Toxoplasma gondii tachyzoite succinate dehydrogenase (SDHB-HA) versus complex III (QCR2-HA) immunoprecipitates

Toxoplasma gondii tachyzoites grown in human foreskin fibroblasts carried an HA tag on the endogenous SDHB subunit of succinate dehydrogenase (complex II), or on QCR2 of complex III. Mitochondrial complexes were solubilised with the mild detergent dodecyl maltoside and pulled down with anti-HA beads. Comparing the two pull-downs shows which proteins co-purify with complex II rather than with an unrelated respiratory complex. Complex II has four subunits in mammals and yeast but is thought to have about nine in Toxoplasma, most of them specific to this parasite lineage.

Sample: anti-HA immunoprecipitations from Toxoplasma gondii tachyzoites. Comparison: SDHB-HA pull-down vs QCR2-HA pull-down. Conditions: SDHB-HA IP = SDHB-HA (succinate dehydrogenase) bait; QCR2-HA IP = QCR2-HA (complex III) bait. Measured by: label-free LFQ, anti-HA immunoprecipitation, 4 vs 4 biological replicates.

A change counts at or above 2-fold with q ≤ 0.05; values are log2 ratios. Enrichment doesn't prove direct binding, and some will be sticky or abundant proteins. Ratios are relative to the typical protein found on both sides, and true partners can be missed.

Of 445 proteins tested, 83 were enriched.

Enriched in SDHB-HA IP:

| gene name | protein name | log2 ratio | q |
| --- | --- | --- | --- |
| TGGT1_215280 | Succinate dehydrogenase [ubiquinone] iron-sulfur subunit, mitochondrial | +5.2 | 2e-07 |
| TGGT1_315930 | Putative integral membrane protein, DUF56 family protein | +4.8 | 0.0002 |
| TGGT1_215590 | Succinate dehydrogenase [ubiquinone] flavoprotein subunit, mitochondrial | +4.7 | 2e-05 |
| TGGT1_252630 | Uncharacterized protein | +4.3 | 5e-07 |
| TGGT1_206480 | Transmembrane protein | +4.2 | 4e-05 |
| TGGT1_226500 | Transmembrane protein | +4.2 | 1e-06 |
| TGGT1_306650 | DUF6827 domain-containing protein | +3.9 | 7e-06 |
| TGGT1_209985 | cAMP-dependent protein kinase | +3.3 | 0.0004 |
| TGGT1_216860 | DEAD (Asp-Glu-Ala-Asp) box polypeptide DDX39 | +2.9 | 4e-05 |
| TGGT1_227920 | Transmembrane protein | +2.9 | 0.002 |
| TGGT1_313410 | Proteasome 26S regulatory subunit | +2.7 | 0.0006 |
| TGGT1_310150 | AMP-binding enzyme domain-containing protein | +2.7 | 0.0002 |
| TGGT1_273460 | Eukaryotic translation initiation factor 3 subunit L | +2.5 | 0.0001 |
| TGGT1_275690 | Putative ClpB | +2.3 | 0.0001 |
| TGGT1_278660 | Putative P-type ATPase4 | +2.2 | 5e-05 |
| TGGT1_305860 | Calcium-dependent protein kinase CDPK3 | +2.1 | 0.002 |
| TGGT1_224850 | Polyadenylate-binding protein | +2.1 | 0.0003 |
| TGGT1_222860 | Eukaryotic translation initiation factor 3 subunit B | +2.0 | 0.001 |
| TGGT1_290670 | Leucyl aminopeptidase LAP | +1.9 | 0.0001 |
| TGGT1_290660 | RNA recognition motif-containing protein | +1.9 | 0.002 |
| TGGT1_314970 | Protein SEY1 homolog | +1.9 | 0.004 |
| TGGT1_218280 | Putative eukaryotic porin | +1.9 | 0.0001 |
| TGGT1_291680 | Protein transport protein SEC23 | +1.8 | 0.005 |
| TGGT1_318160 | MSP (Major sperm protein) domain-containing protein | +1.8 | 0.0007 |
| TGGT1_239820 | D-3-phosphoglycerate dehydrogenase | +1.8 | 0.003 |
| TGGT1_201680 | Putative eukaryotic initiation factor-3 subunit 10 | +1.7 | 0.005 |
| TGGT1_225050 | Adenosylhomocysteinase | +1.7 | 0.0005 |
| TGGT1_317720 | Putative eukaryotic translation initiation factor 3 subunit 7 | +1.7 | 0.0001 |
| TGGT1_206590 | Calcium-dependent protein kinase CDPK2A | +1.7 | 0.004 |
| TGGT1_239490 | 2-oxoisovalerate dehydrogenase subunit alpha | +1.7 | 0.003 |
| TGGT1_288360 | tryptophan--tRNA ligase | +1.6 | 0.002 |
| TGGT1_313010 | DEAD (Asp-Glu-Ala-Asp) box polypeptide DDX6 | +1.6 | 0.0006 |
| TGGT1_240600 | Putative chaperonin cpn60 | +1.6 | 0.0002 |
| TGGT1_219310 | DnaK family protein | +1.6 | 0.006 |
| TGGT1_300140 | Putative elongation factor 1-gamma | +1.6 | 0.003 |
| TGGT1_310080 | AMP-binding enzyme domain-containing protein | +1.5 | 0.002 |
| TGGT1_221320 | acetyl-CoA carboxylase | +1.5 | 0.008 |
| TGGT1_219320 | acid phosphatase | +1.5 | 0.0004 |
| TGGT1_273520 | Eukaryotic translation initiation factor 3 subunit E | +1.5 | 0.0007 |
| TGGT1_320020 | Transporter, major facilitator family protein | +1.5 | 0.0007 |
| TGGT1_301440 | Calcium-dependent protein kinase CDPK1 | +1.5 | 0.0003 |
| TGGT1_279420 | Tsp1 domain TSP12 (Precursor),related protein | +1.5 | 0.006 |
| TGGT1_235930 | Domain K-type RNA binding proteins family protein | +1.5 | 0.03 |
| TGGT1_297470 | Putative myosin light chain 2 | +1.4 | 0.0002 |
| TGGT1_238050 | Nuclease and tudor domain-containing protein | +1.4 | 0.001 |
| TGGT1_363030 | Rhoptry protein ROP8 | +1.3 | 0.002 |
| TGGT1_277500 | Putative 26S proteasome regulatory subunit 7 | +1.3 | 0.006 |
| TGGT1_312110 | Apicoplast-associated thioredoxin family protein Atrx1 | +1.3 | 0.004 |
| TGGT1_257530 | Transporter, major facilitator family protein | +1.2 | 0.01 |
| TGGT1_318310 | Transketolase | +1.2 | 0.03 |
| TGGT1_219540 | Alanine--tRNA ligase | +1.2 | 0.03 |
| TGGT1_217820 | Eukaryotic translation initiation factor 3 subunit M | +1.2 | 0.005 |
| TGGT1_318230 | Phosphoglycerate kinase | +1.2 | 0.004 |
| TGGT1_216650 | S15 sporozoite-expressed protein | +1.2 | 0.005 |
| TGGT1_251500 | Eukaryotic translation initiation factor 3 subunit H | +1.2 | 0.03 |
| TGGT1_205510 | Putative nucleolar protein 5 | +1.2 | 0.02 |
| TGGT1_238040A | Protein disulfide-isomerase domain-containing protein | +1.2 | 0.004 |
| TGGT1_289650 | phosphoenolpyruvate carboxykinase (ATP) | +1.1 | 0.007 |
| TGGT1_219800 | Vacuolar proton pump subunit B | +1.1 | 0.005 |
| TGGT1_321500 | RNA recognition motif-containing protein | +1.1 | 0.003 |
| TGGT1_288380 | Heat shock protein HSP90 | +1.1 | 0.005 |
| TGGT1_268850 | phosphopyruvate hydratase | +1.1 | 0.003 |
| TGGT1_263070 | CMGC kinase, CK2 family | +1.1 | 0.004 |
| TGGT1_221470 | Uncharacterized protein | +1.0 | 0.006 |
| TGGT1_226960 | Pyrophosphate--fructose 6-phosphate 1-phosphotransferase | +1.0 | 0.007 |

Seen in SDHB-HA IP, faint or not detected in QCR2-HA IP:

| gene name | protein | replicates detected |
| --- | --- | --- |
| BN1205_040860 | Transmembrane protein | 4/4 |
| TGGT1_222170 | Dense-granule antigen DG32 | 4/4 |
| TGGT1_311310 | Serine/threonine-protein phosphatase | 4/4 |
| TGGT1_310460 | Rab6 | 4/4 |
| TGGT1_236540 | RNA recognition motif-containing protein | 4/4 |
| TGGT1_264610 | RNA recognition motif-containing protein | 4/4 |
| TGGT1_215775 | Rhoptry protein ROP8 | 4/4 |
| TGGT1_232830 | V-type proton ATPase subunit a | 4/4 |
| TGGT1_308810B | Rhoptry neck protein RON9 | 4/4 |
| TGGT1_210095 | cAMP-dependent protein kinase | 4/4 |
| TGGT1_271888 | Putative 3-ketoacyl-CoA reductase | 4/4 |
| TGGT1_260440 | Nuclear factor NF3 | 4/4 |
| TGGT1_201700 | WD domain, G-beta repeat-containing protein | 4/4 |
| TGGT1_290200 | NAD/NADP octopine/nopaline dehydrogenase, alpha-helical domain-containing protein | 4/4 |
| TGGT1_249180 | Bifunctional dihydrofolate reductase-thymidylate synthase | 4/4 |
| TGGT1_410610 | Protein kinase domain-containing protein | 4/4 |
| TGGT1_267620 | Multi-pass transmembrane protein | 4/4 |
| TGGT1_219590 | RuvB-like helicase | 4/4 |

The bait SDHB and the flavoprotein SDHA are among the most enriched proteins. They are joined by several transmembrane and uncharacterised proteins, one with a DUF56 domain and one with a DUF6827 domain, which fits the lineage-specific membrane subunits proposed for this parasite's complex. The SDHB pull-down recovered more protein overall, so some of the weaker enrichments and proteins seen only in it may be nonspecific background rather than complex members; these include translation initiation factors, a proteasome regulatory subunit and rhoptry proteins.